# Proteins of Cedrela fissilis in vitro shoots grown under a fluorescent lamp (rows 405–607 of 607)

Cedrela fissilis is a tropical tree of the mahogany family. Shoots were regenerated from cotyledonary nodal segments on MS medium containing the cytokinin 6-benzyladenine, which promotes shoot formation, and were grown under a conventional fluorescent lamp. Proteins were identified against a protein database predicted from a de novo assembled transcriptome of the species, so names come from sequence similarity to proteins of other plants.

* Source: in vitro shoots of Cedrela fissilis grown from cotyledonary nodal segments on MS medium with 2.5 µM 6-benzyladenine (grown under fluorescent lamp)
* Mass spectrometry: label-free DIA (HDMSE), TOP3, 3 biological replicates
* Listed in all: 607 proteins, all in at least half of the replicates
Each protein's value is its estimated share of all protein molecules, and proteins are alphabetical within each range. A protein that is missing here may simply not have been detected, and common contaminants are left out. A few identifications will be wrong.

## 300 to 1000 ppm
* Ce_fissilis.000001.1 – Presequence protease 2, chloroplastic/mitochondrial
* Ce_fissilis.000080.1 – 6-phosphogluconate dehydrogenase, decarboxylating 2
* Ce_fissilis.000097.1 – Putative ubiquitin
* Ce_fissilis.000114.1 – Ultraviolet-b receptor uvr8 isoform x1
* Ce_fissilis.000335.1 – 26S proteasome non-ATPase regulatory subunit 2 homolog A
* Ce_fissilis.000392.1 – Putative glucose-6-phosphate 1-epimerase
* Ce_fissilis.000463.1 – Mitochondrial phosphate carrier protein 3, mitochondrial-like
* Ce_fissilis.000573.2 – Pro-hevein
* Ce_fissilis.000919.1 – 2s seed storage protein 5
* Ce_fissilis.001060.1 – Gtp-binding protein sar1a
* Ce_fissilis.001068.1 – Dihydrolipoyllysine-residue acetyltransferase component 2 of pyruvate dehydrogenase complex, mitochondrial
* Ce_fissilis.001130.2 – Fructose-bisphosphate aldolase, cytoplasmic isozyme 1
* Ce_fissilis.001155.1 – GDP-mannose 3,5-epimerase 1
* Ce_fissilis.001167.2 – Thylakoid lumenal 15 kda protein 1, chloroplastic
* Ce_fissilis.001196.1 – Ras-related protein rab7
* Ce_fissilis.001325.1 – Osmotin-like protein
* Ce_fissilis.001487.1 – Annexin d1
* Ce_fissilis.001873.1 – Pyrophosphate--fructose 6-phosphate 1-phosphotransferase subunit beta
* Ce_fissilis.001894.1 – Erlin-2-B
* Ce_fissilis.002001.1 – Glutathione reductase, cytosolic
* Ce_fissilis.002047.2 – Probable nucleoredoxin 1
* Ce_fissilis.002282.1 – Caffeic acid 3-o-methyltransferase
* Ce_fissilis.002384.1 – Peptidyl-prolyl cis-trans isomerase fkbp16-3, chloroplastic-like
* Ce_fissilis.002557.2 – Vestitone reductase
* Ce_fissilis.002759.1 – Eukaryotic initiation factor 4a-8
* Ce_fissilis.002805.1 – Beta-hexosaminidase 3
* Ce_fissilis.002902.1 – Kunitz trypsin inhibitor 2
* Ce_fissilis.002922.1 – Heat shock cognate 70 kda protein 2-like
* Ce_fissilis.002946.1 – Organellar oligopeptidase A, chloroplastic/mitochondrial
* Ce_fissilis.003115.1 – Eukaryotic translation initiation factor 5a-2
* Ce_fissilis.003179.1 – Serine carboxypeptidase ii-3
* Ce_fissilis.003219.1 – Probable chalcone--flavonone isomerase 3
* Ce_fissilis.003917.1 – Quinone oxidoreductase pig3
* Ce_fissilis.003997.1 – Luminal-binding protein 5-like
* Ce_fissilis.004006.1 – Malate dehydrogenase, mitochondrial
* Ce_fissilis.004076.1 – Act domain-containing protein acr11
* Ce_fissilis.004297.2 – (+)-neomenthol dehydrogenase
* Ce_fissilis.004964.1 – Tol-pal system protein tolb
* Ce_fissilis.005188.2 – Dead-box atp-dependent rna helicase 56
* Ce_fissilis.005214.1 – Ubiquitin-nedd8-like protein rub2
* Ce_fissilis.005239.1 – Alanine aminotransferase 2, mitochondrial
* Ce_fissilis.005732.1 – Uncharacterized oxidoreductase At1g06690, chloroplastic
* Ce_fissilis.005821.1 – Cysteine synthase
* Ce_fissilis.006148.1 – Glyceraldehyde-3-phosphate dehydrogenase, cytosolic
* Ce_fissilis.006288.1 – Protein transport protein sec13 homolog b
* Ce_fissilis.006689.1 – Phenylalanine ammonia-lyase
* Ce_fissilis.006691.2 – Isocitrate dehydrogenase [nadp]
* Ce_fissilis.006733.1 – 28 kda ribonucleoprotein, chloroplastic-like
* Ce_fissilis.006783.1 – Betaine aldehyde dehydrogenase 1, chloroplastic
* Ce_fissilis.006915.1 – Probable nad(p)h dehydrogenase (quinone) fqr1-like 1
* Ce_fissilis.007025.1 – Basic transcription factor 3
* Ce_fissilis.007218.1 – Kunitz trypsin inhibitor 2
* Ce_fissilis.007330.2 – Serine hydroxymethyltransferase 2, mitochondrial
* Ce_fissilis.007403.1 – Probable fructokinase-6, chloroplastic
* Ce_fissilis.007583.1 – Adenine phosphoribosyltransferase 1, chloroplastic
* Ce_fissilis.008304.1 – Alpha-galactosidase 3
* Ce_fissilis.008343.1 – Adenylylsulfatase hint1
* Ce_fissilis.008361.1 – Proteasome subunit alpha type-1-b
* Ce_fissilis.008517.2 – Metalloendoproteinase 3-mmp
* Ce_fissilis.008930.1 – Formamidase
* Ce_fissilis.009003.1 – Argininosuccinate synthase, chloroplastic
* Ce_fissilis.009303.1 – Probable cinnamyl alcohol dehydrogenase 9
* Ce_fissilis.009490.1 – Allene oxide synthase 1, chloroplastic
* Ce_fissilis.009504.1 – Beta-glucosidase 24
* Ce_fissilis.009542.1 – Gamma carbonic anhydrase 1, mitochondrial
* Ce_fissilis.009661.1 – Uncharacterized protein at4g06744
* Ce_fissilis.009742.1 – Peptidyl-prolyl cis-trans isomerase cyp38, chloroplastic
* Ce_fissilis.009745.1 – Probable cinnamyl alcohol dehydrogenase 1
* Ce_fissilis.009745.2 – Probable cinnamyl alcohol dehydrogenase 1
* Ce_fissilis.009832.1 – Thiosulfate/3-mercaptopyruvate sulfurtransferase 1, mitochondrial
* Ce_fissilis.009901.1 – Proteasome subunit alpha type-4
* Ce_fissilis.010195.1 – Ribulose bisphosphate carboxylase/oxygenase activase, chloroplastic
* Ce_fissilis.010335.1 – Nad-dependent malic enzyme 59 kda isoform, mitochondrial
* Ce_fissilis.010535.1 – 14-3-3 protein 4
* Ce_fissilis.010649.1 – Nadp-dependent d-sorbitol-6-phosphate dehydrogenase
* Ce_fissilis.010672.1 – Manganese superoxide dismutase
* Ce_fissilis.010672.2 – Superoxide dismutase [mn], mitochondrial
* Ce_fissilis.010874.1 – Ras-related protein RABA1f
* Ce_fissilis.010897.1 – Heme-binding protein 2
* Ce_fissilis.011298.1 – Thioredoxin superfamily protein
* Ce_fissilis.011805.1 – Nadh-cytochrome b5 reductase-like protein
* Ce_fissilis.011838.1 – Tropinone reductase homolog at5g06060
* Ce_fissilis.012078.1 – Actin
* Ce_fissilis.012378.2 – Mitochondrial carnitine/acylcarnitine carrier-like protein
* Ce_fissilis.012548.1 – Eukaryotic translation initiation factor 3 subunit f
* Ce_fissilis.012572.2 – Cell division cycle protein 48 homolog
* Ce_fissilis.012656.1 – 26s proteasome non-atpase regulatory subunit 14 homolog
* Ce_fissilis.012696.1 – Heat shock cognate 70 kda protein 2-like
* Ce_fissilis.012740.1 – T-complex protein 1 subunit theta
* Ce_fissilis.012960.1 – Chaperone protein clpc, chloroplastic
* Ce_fissilis.013077.1 – Aspartic proteinase a1
* Ce_fissilis.013638.1 – 14-3-3-like protein b
* Ce_fissilis.013718.1 – Probable 3-hydroxyisobutyrate dehydrogenase-like 1, mitochondrial
* Ce_fissilis.013763.1 – Fructose-bisphosphate aldolase 3, chloroplastic
* Ce_fissilis.013952.1 – Flavanone 3-hydroxylase
* Ce_fissilis.013959.1 – Tubulin beta-4 chain
* Ce_fissilis.013959.2 – Tubulin beta-5 chain
* Ce_fissilis.014048.1 – Elongation factor g-2, chloroplastic
* Ce_fissilis.014363.1 – Short-chain dehydrogenase tic 32, chloroplastic
* Ce_fissilis.014480.1 – Peptide methionine sulfoxide reductase
* Ce_fissilis.014511.1 – Sucrose synthase 2
* Ce_fissilis.014513.1 – Cytochrome c oxidase subunit 2
* Ce_fissilis.014537.1 – Cbby-like protein
* Ce_fissilis.014540.1 – Ras-related protein rabb1c
* Ce_fissilis.014596.1 – Cell division protein ftsz homolog 2-1, chloroplastic
* Ce_fissilis.014659.1 – Aconitate hydratase, cytoplasmic
* Ce_fissilis.014865.1 – Probable aldo-keto reductase 1 isoform x1
* Ce_fissilis.014865.2 – Probable aldo-keto reductase 1
* Ce_fissilis.014995.2 – Tubulin beta-1 chain
* Ce_fissilis.015152.1 – Gtp-binding protein yptm2
* Ce_fissilis.015214.1 – Citrate synthase, mitochondrial
* Ce_fissilis.015290.2 – 3-hydroxyisobutyryl-coa hydrolase-like protein 3, mitochondrial isoform x2
* Ce_fissilis.015306.1 – Basic 7s globulin
* Ce_fissilis.015486.1 – Biotin carboxylase 1, chloroplastic
* Ce_fissilis.015598.1 – Heat shock 70 kda protein
* Ce_fissilis.015914.1 – Endoplasmin homolog
* Ce_fissilis.016105.1 – Ubiquitin-conjugating enzyme e2 36
* Ce_fissilis.016304.2 – Probable lactoylglutathione lyase, chloroplastic
* Ce_fissilis.016375.3 – Glycine-rich rna-binding protein grp1a-like
* Ce_fissilis.016689.1 – Tubulin beta-2 chain
* Ce_fissilis.016764.1 – (r,s)-reticuline 7-o-methyltransferase-like
* Ce_fissilis.016775.1 – Glucose-6-phosphate isomerase, cytosolic
* Ce_fissilis.016779.2 – Rhodanese-like domain-containing protein 4, chloroplastic
* Ce_fissilis.016893.1 – Probable udp-arabinopyranose mutase 1
* Ce_fissilis.016893.2 – Udp-arabinopyranose mutase 1
* Ce_fissilis.016916.1 – Non-specific phospholipase C3
* Ce_fissilis.017138.1 – Protein strictosidine synthase-like 4
* Ce_fissilis.017165.1 – Flowering locus K homology domain
* Ce_fissilis.017212.1 – Pathogenesis-related protein 1
* Ce_fissilis.017280.1 – Ankyrin repeat domain-containing protein 2b
* Ce_fissilis.017714.1 – Succinate-semialdehyde dehydrogenase, mitochondrial
* Ce_fissilis.017980.1 – Proteasome subunit beta type-5
* Ce_fissilis.018079.3 – Protein dj-1 homolog b
* Ce_fissilis.018094.1 – Heat shock protein 90-6, mitochondrial
* Ce_fissilis.018123.1 – Atp synthase subunit gamma, mitochondrial
* Ce_fissilis.018173.1 – Importin subunit alpha-2-like
* Ce_fissilis.018179.1 – Probable plastid-lipid-associated protein 13, chloroplastic
* Ce_fissilis.018187.1 – Putative glucose-6-phosphate 1-epimerase
* Ce_fissilis.018219.1 – 2-alkenal reductase (nadp(+)-dependent)
* Ce_fissilis.018441.1 – Acylamino-acid-releasing enzyme, putative isoform 1
* Ce_fissilis.018551.1 – Ubiquitin receptor rad23c
* Ce_fissilis.018686.1 – 26s proteasome regulatory subunit 6b homolog
* Ce_fissilis.018746.1 – Adenylosuccinate synthetase 2, chloroplastic
* Ce_fissilis.018760.1 – Protein tas
* Ce_fissilis.018922.1 – Proline iminopeptidase

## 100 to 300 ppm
* Ce_fissilis.000498.1 – 2-methylacyl-coa dehydrogenase, mitochondrial
* Ce_fissilis.000685.1 – Dihydroxy-acid dehydratase, chloroplastic
* Ce_fissilis.000856.1 – Catalase
* Ce_fissilis.001988.1 – Probable 6-phosphogluconolactonase 4, chloroplastic
* Ce_fissilis.002484.1 – Tubulin beta-5 chain
* Ce_fissilis.002694.1 – 60s acidic ribosomal protein p0-1
* Ce_fissilis.003679.1 – Ras-related protein rabe1c
* Ce_fissilis.003701.1 – Thylakoid lumenal 19 kda protein, chloroplastic
* Ce_fissilis.004061.1 – Malate dehydrogenase, glyoxysomal
* Ce_fissilis.004365.1 – Hypersensitive-induced response protein-like protein 1
* Ce_fissilis.005444.1 – Phenylalanine ammonia-lyase
* Ce_fissilis.006429.1 – Aconitate hydratase, cytoplasmic
* Ce_fissilis.006840.1 – Tubulin beta-1 chain
* Ce_fissilis.006965.2 – Proteasome subunit alpha type-7
* Ce_fissilis.006997.1 – Tubulin beta-1 chain
* Ce_fissilis.007193.1 – Glucan endo-1,3-beta-glucosidase
* Ce_fissilis.007983.1 – S-adenosylmethionine synthase 2
* Ce_fissilis.008052.1 – Cell division protein ftsz homolog 1, chloroplastic
* Ce_fissilis.009319.1 – 26s proteasome regulatory subunit 7
* Ce_fissilis.009377.1 – Atp synthase subunit beta, mitochondrial
* Ce_fissilis.009706.1 – 2-methyl-6-phytyl-1,4-hydroquinone methyltransferase, chloroplastic
* Ce_fissilis.010530.1 – Nadph-dependent oxidoreductase 2-alkenal reductase
* Ce_fissilis.010805.1 – Protein dna-damage inducible 1
* Ce_fissilis.010970.2 – Elongation factor 1-delta-like
* Ce_fissilis.011136.1 – Calnexin homolog
* Ce_fissilis.011438.1 – Malate dehydrogenase, cytoplasmic-like isoform x1
* Ce_fissilis.012734.1 – Serine/threonine-protein phosphatase 2A 65 kDa regulatory subunit A beta isoform
* Ce_fissilis.012804.1 – Pyruvate kinase, cytosolic isozyme
* Ce_fissilis.012940.1 – NADH dehydrogenase [ubiquinone] 1 alpha subcomplex subunit 9, mitochondrial
* Ce_fissilis.013080.1 – Upf0603 protein at1g54780, chloroplastic
* Ce_fissilis.013260.1 – 1-aminocyclopropane-1-carboxylate oxidase
* Ce_fissilis.013428.1 – Probable aldehyde dehydrogenase
* Ce_fissilis.013428.3 – Delta-1-pyrroline-5-carboxylate dehydrogenase 12a1, mitochondrial
* Ce_fissilis.013635.1 – Glutathione hydrolase 1
* Ce_fissilis.013797.1 – Probable aldo-keto reductase 1
* Ce_fissilis.013920.1 – Bifunctional protein FolD 2
* Ce_fissilis.014293.1 – Acetyl-coa acetyltransferase, cytosolic 1
* Ce_fissilis.015018.1 – 2-oxoglutarate-Fe(II) type oxidoreductase hxnY
* Ce_fissilis.015180.1 – Inositol monophosphatase
* Ce_fissilis.015713.1 – Peroxisomal (s)-2-hydroxy-acid oxidase
* Ce_fissilis.015795.1 – Fruit protein pkiwi502
* Ce_fissilis.015860.1 – Amidase 1
* Ce_fissilis.015876.1 – Legumin b
* Ce_fissilis.016079.1 – Adenylate kinase 4
* Ce_fissilis.016760.2 – Eukaryotic initiation factor 4a-8
* Ce_fissilis.016785.1 – Atp-dependent clp protease proteolytic subunit 2, mitochondrial
* Ce_fissilis.017700.3 – Major allergen pru ar 1
* Ce_fissilis.017834.1 – Bifunctional epoxide hydrolase 2
* Ce_fissilis.018049.1 – Gdsl esterase/lipase apg
* Ce_fissilis.018172.2 – Proteasome subunit alpha type-6
* Ce_fissilis.018261.2 – Glutamate--cysteine ligase, chloroplastic

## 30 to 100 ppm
* Ce_fissilis.001130.1 – Fructose-bisphosphate aldolase, cytoplasmic isozyme 1
* Ce_fissilis.006770.1 – Enolase
* Ce_fissilis.008225.2 – Ketol-acid reductoisomerase, chloroplastic
* Ce_fissilis.014749.1 – Adp-ribosylation factor 1-like isoform x1
* Ce_fissilis.014997.1 – Tubulin beta-2 chain

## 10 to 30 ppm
* Ce_fissilis.002051.1 – Hypersensitive-induced reaction 1 protein
* Ce_fissilis.010887.2 – Aspartyl protease family protein At5g10770